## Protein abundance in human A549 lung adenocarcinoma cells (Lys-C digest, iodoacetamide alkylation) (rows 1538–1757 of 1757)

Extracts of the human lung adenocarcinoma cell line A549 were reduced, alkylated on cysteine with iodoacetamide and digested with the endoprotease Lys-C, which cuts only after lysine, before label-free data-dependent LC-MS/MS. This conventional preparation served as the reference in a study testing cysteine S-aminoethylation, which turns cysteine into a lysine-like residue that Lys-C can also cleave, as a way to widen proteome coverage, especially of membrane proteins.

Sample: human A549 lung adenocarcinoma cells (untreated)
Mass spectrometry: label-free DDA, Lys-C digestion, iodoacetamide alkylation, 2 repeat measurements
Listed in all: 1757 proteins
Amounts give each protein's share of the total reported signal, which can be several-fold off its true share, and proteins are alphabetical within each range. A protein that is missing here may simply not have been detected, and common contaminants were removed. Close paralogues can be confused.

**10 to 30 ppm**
{"Symbol": "BPNT2", "Protein name": "Golgi-resident adenosine 3',5'-bisphosphate 3'-phosphatase"}
{"Symbol": "CCDC124", "Protein name": "Coiled-coil domain-containing protein 124"}
{"Symbol": "CLASP2", "Protein name": "CLIP-associating protein 2"}
{"Symbol": "CRKL", "Protein name": "Crk-like protein"}
{"Symbol": "CUSTOS", "Protein name": "Protein CUSTOS"}
{"Symbol": "DDX55", "Protein name": "ATP-dependent RNA helicase DDX55"}
{"Symbol": "EEF1E1", "Protein name": "Eukaryotic translation elongation factor 1 epsilon-1"}
{"Symbol": "ENDOD1", "Protein name": "Endonuclease domain-containing 1 protein"}
{"Symbol": "EPHA2", "Protein name": "Ephrin type-A receptor 2"}
{"Symbol": "FKBP9/FKBP9P1", "Protein name": "Peptidyl-prolyl cis-trans isomerase FKBP9"}
{"Symbol": "GOLM2", "Protein name": "Protein GOLM2"}
{"Symbol": "HNF1A", "Protein name": "Hepatocyte nuclear factor 1-alpha"}
{"Symbol": "LAMTOR1", "Protein name": "Ragulator complex protein LAMTOR1"}
{"Symbol": "LSG1", "Protein name": "Large subunit GTPase 1 homolog"}
{"Symbol": "MED1", "Protein name": "Mediator of RNA polymerase II transcription subunit 1"}
{"Symbol": "MRPL33", "Protein name": "Large ribosomal subunit protein bL33m"}
{"Symbol": "MYO1E", "Protein name": "Unconventional myosin-Ie"}
{"Symbol": "NPC2", "Protein name": "NPC intracellular cholesterol transporter 2"}
{"Symbol": "NSD2", "Protein name": "Histone-lysine N-methyltransferase NSD2"}
{"Symbol": "PBDC1", "Protein name": "Protein PBDC1"}
{"Symbol": "PEX19", "Protein name": "Peroxisomal biogenesis factor 19"}
{"Symbol": "PIP4K2C", "Protein name": "Phosphatidylinositol 5-phosphate 4-kinase type-2 gamma"}
{"Symbol": "POLD1", "Protein name": "DNA polymerase delta catalytic subunit"}
{"Symbol": "POLE3", "Protein name": "DNA polymerase epsilon subunit 3"}
{"Symbol": "PPIE", "Protein name": "Peptidyl-prolyl cis-trans isomerase E"}
{"Symbol": "PPP2R2A", "Protein name": "Serine/threonine-protein phosphatase 2A 55 kDa regulatory subunit B alpha isoform"}
{"Symbol": "PRKCA", "Protein name": "Protein kinase C alpha type"}
{"Symbol": "PTCD3", "Protein name": "Small ribosomal subunit protein mS39"}
{"Symbol": "RPF1", "Protein name": "Ribosome production factor 1"}
{"Symbol": "RSRC1", "Protein name": "Serine/Arginine-related protein 53"}
{"Symbol": "SYNM", "Protein name": "Synemin"}
{"Symbol": "TCEA1", "Protein name": "Transcription elongation factor A protein 1"}
{"Symbol": "TIMMDC1", "Protein name": "Complex I assembly factor TIMMDC1, mitochondrial"}
{"Symbol": "UQCRB", "Protein name": "Cytochrome b-c1 complex subunit 7"}
{"Symbol": "VDAC3", "Protein name": "Non-selective voltage-gated ion channel VDAC3"}
{"Symbol": "YTHDC1", "Protein name": "YTH domain-containing protein 1"}

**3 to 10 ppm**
{"Gene name": "ABHD10", "Protein name": "Palmitoyl-protein thioesterase ABHD10, mitochondrial"}
{"Gene name": "ADAM17", "Protein name": "Disintegrin and metalloproteinase domain-containing protein 17"}
{"Gene name": "ADD1", "Protein name": "Alpha-adducin"}
{"Gene name": "AFAP1", "Protein name": "Actin filament-associated protein 1"}
{"Gene name": "AKAP1", "Protein name": "A-kinase anchor protein 1, mitochondrial"}
{"Gene name": "AKAP9", "Protein name": "A-kinase anchor protein 9"}
{"Gene name": "ALDH7A1", "Protein name": "Alpha-aminoadipic semialdehyde dehydrogenase"}
{"Gene name": "ARF1/ARF3/ARF5/…", "Protein name": "ADP-ribosylation factor 1"}
{"Gene name": "ARHGEF6/ARHGEF7", "Protein name": "Rho guanine nucleotide exchange factor 6"}
{"Gene name": "ARID2", "Protein name": "AT-rich interactive domain-containing protein 2"}
{"Gene name": "ARPC5L", "Protein name": "Actin-related protein 2/3 complex subunit 5-like protein"}
{"Gene name": "ASH2L", "Protein name": "Set1/Ash2 histone methyltransferase complex subunit ASH2"}
{"Gene name": "ATAD2", "Protein name": "ATPase family AAA domain-containing protein 2"}
{"Gene name": "ATP5IF1", "Protein name": "ATPase inhibitor, mitochondrial"}
{"Gene name": "BLMH", "Protein name": "Bleomycin hydrolase"}
{"Gene name": "BOLA3", "Protein name": "BolA-like protein 3"}
{"Gene name": "BSG", "Protein name": "Basigin"}
{"Gene name": "CCDC25", "Protein name": "Coiled-coil domain-containing protein 25"}
{"Gene name": "CCDC51", "Protein name": "Mitochondrial potassium channel"}
{"Gene name": "CDH17", "Protein name": "Cadherin-17"}
{"Gene name": "CDKN2AIP", "Protein name": "CDKN2A-interacting protein"}
{"Gene name": "CENPF", "Protein name": "Centromere protein F"}
{"Gene name": "CFAP43", "Protein name": "Cilia- and flagella-associated protein 43"}
{"Gene name": "CGGBP1", "Protein name": "CGG triplet repeat-binding protein 1"}
{"Gene name": "CIP2A", "Protein name": "Protein CIP2A"}
{"Gene name": "CNN2", "Protein name": "Calponin-2"}
{"Gene name": "CSDE1", "Protein name": "Cold shock domain-containing protein E1"}
{"Gene name": "CUL1", "Protein name": "Cullin-1"}
{"Gene name": "CWC15", "Protein name": "Spliceosome-associated protein CWC15 homolog"}
{"Gene name": "CWF19L1", "Protein name": "CWF19-like protein 1"}
{"Gene name": "DAB2", "Protein name": "Disabled homolog 2"}
{"Gene name": "DCDC2", "Protein name": "Doublecortin domain-containing protein 2"}
{"Gene name": "DCPS", "Protein name": "m7GpppX diphosphatase"}
{"Gene name": "DCTN4", "Protein name": "Dynactin subunit 4"}
{"Gene name": "DDX19B", "Protein name": "ATP-dependent RNA helicase DDX19B"}
{"Gene name": "DNAJC10", "Protein name": "DnaJ homolog subfamily C member 10"}
{"Gene name": "DNM1", "Protein name": "Dynamin-1"}
{"Gene name": "DUSP3", "Protein name": "Dual specificity protein phosphatase 3"}
{"Gene name": "EFL1", "Protein name": "Elongation factor-like GTPase 1"}
{"Gene name": "EHBP1L1", "Protein name": "EH domain-binding protein 1-like protein 1"}
{"Gene name": "EIF4G3", "Protein name": "Eukaryotic translation initiation factor 4 gamma 3"}
{"Gene name": "EMC1", "Protein name": "ER membrane protein complex subunit 1"}
{"Gene name": "EP400", "Protein name": "E1A-binding protein p400"}
{"Gene name": "EPB41L5", "Protein name": "Band 4.1-like protein 5"}
{"Gene name": "EPS15L1", "Protein name": "Epidermal growth factor receptor substrate 15-like 1"}
{"Gene name": "FMNL1", "Protein name": "Formin-like protein 1"}
{"Gene name": "FNDC3B", "Protein name": "Fibronectin type III domain-containing protein 3B"}
{"Gene name": "GALNT2", "Protein name": "Polypeptide N-acetylgalactosaminyltransferase 2"}
{"Gene name": "GANAB", "Protein name": "Neutral alpha-glucosidase AB"}
{"Gene name": "GBF1", "Protein name": "Golgi-specific brefeldin A-resistance guanine nucleotide exchange factor 1"}
{"Gene name": "GINS3", "Protein name": "DNA replication complex GINS protein PSF3"}
{"Gene name": "GLDC", "Protein name": "Glycine dehydrogenase (decarboxylating), mitochondrial"}
{"Gene name": "GLOD4", "Protein name": "Glyoxalase domain-containing protein 4"}
{"Gene name": "GPC1", "Protein name": "Glypican-1"}
{"Gene name": "IKBKG", "Protein name": "NF-kappa-B essential modulator"}
{"Gene name": "ILKAP", "Protein name": "Integrin-linked kinase-associated serine/threonine phosphatase 2C"}
{"Gene name": "ISCU", "Protein name": "Iron-sulfur cluster assembly enzyme ISCU"}
{"Gene name": "ISG20L2", "Protein name": "Interferon-stimulated 20 kDa exonuclease-like 2"}
{"Gene name": "IST1", "Protein name": "IST1 homolog"}
{"Gene name": "ITPRID2", "Protein name": "Protein ITPRID2"}
{"Gene name": "KDM3B", "Protein name": "Lysine-specific demethylase 3B"}
{"Gene name": "KIF11", "Protein name": "Kinesin-like protein KIF11"}
{"Gene name": "KIF2A", "Protein name": "Kinesin-like protein KIF2A"}
{"Gene name": "KNOP1", "Protein name": "Lysine-rich nucleolar protein 1"}
{"Gene name": "LAMTOR5", "Protein name": "Ragulator complex protein LAMTOR5"}
{"Gene name": "LARP4B", "Protein name": "La-related protein 4B"}
{"Gene name": "LEO1", "Protein name": "RNA polymerase-associated protein LEO1"}
{"Gene name": "LONP1", "Protein name": "Lon protease homolog, mitochondrial"}
{"Gene name": "LPGAT1", "Protein name": "Acyl-CoA:lysophosphatidylglycerol acyltransferase 1"}
{"Gene name": "LRRFIP2", "Protein name": "Leucine-rich repeat flightless-interacting protein 2"}
{"Gene name": "LUZP1", "Protein name": "Leucine zipper protein 1"}
{"Gene name": "MAP7D1", "Protein name": "MAP7 domain-containing protein 1"}
{"Gene name": "MCM5", "Protein name": "DNA replication licensing factor MCM5"}
{"Gene name": "MDC1", "Protein name": "Mediator of DNA damage checkpoint protein 1"}
{"Gene name": "MED24", "Protein name": "Mediator of RNA polymerase II transcription subunit 24"}
{"Gene name": "MICU1", "Protein name": "Calcium uptake protein 1, mitochondrial"}
{"Gene name": "MIF4GD", "Protein name": "MIF4G domain-containing protein"}
{"Gene name": "MMUT", "Protein name": "Methylmalonyl-CoA mutase, mitochondrial"}
{"Gene name": "MPHOSPH8", "Protein name": "M-phase phosphoprotein 8"}
{"Gene name": "MRPL47", "Protein name": "Large ribosomal subunit protein uL29m"}
{"Gene name": "MRPS26", "Protein name": "Small ribosomal subunit protein mS26"}
{"Gene name": "MSH2", "Protein name": "DNA mismatch repair protein Msh2"}
{"Gene name": "MSH6", "Protein name": "DNA mismatch repair protein Msh6"}
{"Gene name": "NDRG1", "Protein name": "Protein NDRG1"}
{"Gene name": "NELFA", "Protein name": "Negative elongation factor A"}
{"Gene name": "NFAT5", "Protein name": "Nuclear factor of activated T-cells 5"}
{"Gene name": "NHLRC2", "Protein name": "NHL repeat-containing protein 2"}
{"Gene name": "NNT", "Protein name": "NAD(P) transhydrogenase, mitochondrial"}
{"Gene name": "NOA1", "Protein name": "Nitric oxide-associated protein 1"}
{"Gene name": "NOB1", "Protein name": "RNA-binding protein NOB1"}
{"Gene name": "NOP14", "Protein name": "Nucleolar protein 14"}
{"Gene name": "NPEPPS/NPEPPSL1", "Protein name": "Puromycin-sensitive aminopeptidase"}
{"Gene name": "NUP88", "Protein name": "Nuclear pore complex protein Nup88"}
{"Gene name": "NUSAP1", "Protein name": "Nucleolar and spindle-associated protein 1"}
{"Gene name": "PCF11", "Protein name": "Pre-mRNA cleavage complex 2 protein Pcf11"}
{"Gene name": "PCK2", "Protein name": "Phosphoenolpyruvate carboxykinase [GTP], mitochondrial"}
{"Gene name": "PCM1", "Protein name": "Pericentriolar material 1 protein"}
{"Gene name": "PELO", "Protein name": "Protein pelota homolog"}
{"Gene name": "PHIP", "Protein name": "PH-interacting protein"}
{"Gene name": "PIN4", "Protein name": "Peptidyl-prolyl cis-trans isomerase NIMA-interacting 4"}
{"Gene name": "POLR2L", "Protein name": "DNA-directed RNA polymerases I, II, and III subunit RPABC5"}
{"Gene name": "PPHLN1", "Protein name": "Periphilin-1"}
{"Gene name": "PPIG", "Protein name": "Peptidyl-prolyl cis-trans isomerase G"}
{"Gene name": "PQBP1", "Protein name": "Polyglutamine-binding protein 1"}
{"Gene name": "PRPF4", "Protein name": "U4/U6 small nuclear ribonucleoprotein Prp4"}
{"Gene name": "PRRC2B", "Protein name": "Protein PRRC2B"}
{"Gene name": "PSMA4", "Protein name": "Proteasome subunit alpha type-4"}
{"Gene name": "PSMD14", "Protein name": "26S proteasome non-ATPase regulatory subunit 14"}
{"Gene name": "PTGES3", "Protein name": "Prostaglandin E synthase 3"}
{"Gene name": "QSER1", "Protein name": "Glutamine and serine-rich protein 1"}
{"Gene name": "RAB32", "Protein name": "Ras-related protein Rab-32"}
{"Gene name": "RAE1", "Protein name": "mRNA export factor RAE1"}
{"Gene name": "RAVER1", "Protein name": "Ribonucleoprotein PTB-binding 1"}
{"Gene name": "RB1", "Protein name": "Retinoblastoma-associated protein"}
{"Gene name": "RBBP6", "Protein name": "E3 ubiquitin-protein ligase RBBP6"}
{"Gene name": "RBM19", "Protein name": "Probable RNA-binding protein 19"}
{"Gene name": "RBM7", "Protein name": "RNA-binding protein 7"}
{"Gene name": "RCL1", "Protein name": "RNA 3'-terminal phosphate cyclase-like protein"}
{"Gene name": "RETSAT", "Protein name": "All-trans-retinol 13,14-reductase"}
{"Gene name": "RHOT2", "Protein name": "Mitochondrial Rho GTPase 2"}
{"Gene name": "RHPN2", "Protein name": "Rhophilin-2"}
{"Gene name": "RMDN3", "Protein name": "Regulator of microtubule dynamics protein 3"}
{"Gene name": "RNH1", "Protein name": "Ribonuclease inhibitor"}
{"Gene name": "RNMT", "Protein name": "mRNA cap guanine-N(7) methyltransferase"}
{"Gene name": "ROCK1", "Protein name": "Rho-associated protein kinase 1"}
{"Gene name": "RPAP3", "Protein name": "RNA polymerase II-associated protein 3"}
{"Gene name": "RRM2", "Protein name": "Ribonucleoside-diphosphate reductase subunit M2"}
{"Gene name": "RSBN1L", "Protein name": "Lysine-specific demethylase RSBN1L"}
{"Gene name": "RTF2", "Protein name": "Replication termination factor 2"}
{"Gene name": "SEC13", "Protein name": "Protein SEC13 homolog"}
{"Gene name": "SFSWAP", "Protein name": "Splicing factor, suppressor of white-apricot homolog"}
{"Gene name": "SH2D4A", "Protein name": "SH2 domain-containing protein 4A"}
{"Gene name": "SMC6", "Protein name": "Structural maintenance of chromosomes protein 6"}
{"Gene name": "SNX6", "Protein name": "Sorting nexin-6"}
{"Gene name": "SORD", "Protein name": "Sorbitol dehydrogenase"}
{"Gene name": "SREK1", "Protein name": "Splicing regulatory glutamine/lysine-rich protein 1"}
{"Gene name": "SRSF9", "Protein name": "Serine/arginine-rich splicing factor 9"}
{"Gene name": "SUPT6H", "Protein name": "Transcription elongation factor SPT6"}
{"Gene name": "SURF6", "Protein name": "Surfeit locus protein 6"}
{"Gene name": "TAF6", "Protein name": "Transcription initiation factor TFIID subunit 6"}
{"Gene name": "TBCE", "Protein name": "Tubulin-specific chaperone E"}
{"Gene name": "TES", "Protein name": "Testin"}
{"Gene name": "TOE1", "Protein name": "Target of EGR1 protein 1"}
{"Gene name": "TRIR", "Protein name": "Telomerase RNA component interacting RNase"}
{"Gene name": "TSG101", "Protein name": "Tumor susceptibility gene 101 protein"}
{"Gene name": "TXLNG", "Protein name": "Gamma-taxilin"}
{"Gene name": "UBA2", "Protein name": "SUMO-activating enzyme subunit 2"}
{"Gene name": "UMPS", "Protein name": "Uridine 5'-monophosphate synthase"}
{"Gene name": "USP8", "Protein name": "Ubiquitin carboxyl-terminal hydrolase 8"}
{"Gene name": "UTP23", "Protein name": "rRNA-processing protein UTP23 homolog"}
{"Gene name": "VLDLR", "Protein name": "Very low-density lipoprotein receptor"}
{"Gene name": "WASHC4", "Protein name": "WASH complex subunit 4"}
{"Gene name": "WDR74", "Protein name": "WD repeat-containing protein 74"}
{"Gene name": "YME1L1", "Protein name": "ATP-dependent zinc metalloprotease YME1L1"}
{"Gene name": "ZMYND8", "Protein name": "MYND-type zinc finger-containing chromatin reader ZMYND8"}
{"Gene name": "ZNF148", "Protein name": "Zinc finger protein 148"}
{"Gene name": "ZNF280C", "Protein name": "Zinc finger protein 280C"}

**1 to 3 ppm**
{"Symbol": "A1CF", "Protein": "APOBEC1 complementation factor"}
{"Symbol": "CAPN1", "Protein": "Calpain-1 catalytic subunit"}
{"Symbol": "CEBPB", "Protein": "CCAAT/enhancer-binding protein beta"}
{"Symbol": "CEP170", "Protein": "Centrosomal protein of 170 kDa"}
{"Symbol": "CNOT10", "Protein": "CCR4-NOT transcription complex subunit 10"}
{"Symbol": "CUL5", "Protein": "Cullin-5"}
{"Symbol": "DHX30", "Protein": "ATP-dependent RNA helicase DHX30"}
{"Symbol": "EPS8L2", "Protein": "Epidermal growth factor receptor kinase substrate 8-like protein 2"}
{"Symbol": "FAHD1", "Protein": "Oxaloacetate tautomerase FAHD1, mitochondrial"}
{"Symbol": "FECH", "Protein": "Ferrochelatase, mitochondrial"}
{"Symbol": "GPRIN3", "Protein": "G protein-regulated inducer of neurite outgrowth 3"}
{"Symbol": "HKDC1", "Protein": "Hexokinase HKDC1"}
{"Symbol": "ITM2B", "Protein": "Integral membrane protein 2B"}
{"Symbol": "LRBA", "Protein": "Lipopolysaccharide-responsive and beige-like anchor protein"}
{"Symbol": "NUP155", "Protein": "Nuclear pore complex protein Nup155"}
{"Symbol": "PFN2", "Protein": "Profilin-2"}
{"Symbol": "PTPA", "Protein": "Serine/threonine-protein phosphatase 2A activator"}
{"Symbol": "RAB3GAP2", "Protein": "Rab3 GTPase-activating protein non-catalytic subunit"}
{"Symbol": "RBM33", "Protein": "RNA-binding protein 33"}
{"Symbol": "STAU2", "Protein": "Double-stranded RNA-binding protein Staufen homolog 2"}
{"Symbol": "SUPV3L1", "Protein": "ATP-dependent RNA helicase SUPV3L1, mitochondrial"}
{"Symbol": "THOP1", "Protein": "Thimet oligopeptidase"}
{"Symbol": "THUMPD3", "Protein": "tRNA (guanine(6)-N(2))-methyltransferase THUMP3"}
{"Symbol": "USP47", "Protein": "Ubiquitin carboxyl-terminal hydrolase 47"}
{"Symbol": "VPS13C", "Protein": "Intermembrane lipid transfer protein VPS13C"}

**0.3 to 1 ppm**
{"Symbol": "ANAPC7", "Protein name": "Anaphase-promoting complex subunit 7"}
{"Symbol": "RBM47", "Protein name": "RNA-binding protein 47"}